== DG 31:1 ==

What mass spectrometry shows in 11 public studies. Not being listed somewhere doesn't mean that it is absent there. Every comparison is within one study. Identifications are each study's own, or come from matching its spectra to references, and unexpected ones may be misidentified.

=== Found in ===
* eggs (Aedes albopictus)	1 study
* head (Drosophila melanogaster)	1 study
* blood plasma (Homo sapiens)	1 study
* Huh7 cells (Homo sapiens)	1 study
* Huh-7 Lok cells (Homo sapiens)	1 study
* subcutaneous adipose tissue (Homo sapiens)	1 study
* visceral adipose tissue (Homo sapiens)	1 study
* liver (Mus musculus)	1 study
* macrophages (Mus musculus)	1 study
* epididymal adipose tissue (Mus musculus)	1 study
* kidney (Mus musculus)	1 study
* inguinal adipose tissue (Mus musculus)	1 study
* perigonadal adipose tissue (Mus musculus)	1 study
* blood plasma (Rattus norvegicus)	1 study
* distal colon (Rattus norvegicus)	1 study

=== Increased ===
* distal colon of rats | fish oil vs no fish oil, without tumor | 2.8-fold (n=3)